== Felis catus LMO7 – LIM domain 7 ==

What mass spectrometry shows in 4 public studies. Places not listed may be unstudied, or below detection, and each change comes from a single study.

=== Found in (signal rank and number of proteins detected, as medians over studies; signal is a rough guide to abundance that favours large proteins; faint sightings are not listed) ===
heart; rank 320 of 530 (1 study)
skeletal muscle; rank 760 of 2100 (1 study)
renal medulla; rank 1300 of 2400 (1 study)
renal cortex; rank 1800 of 2600 (1 study)
oocytes; rank 2200 of 3200 (1 study)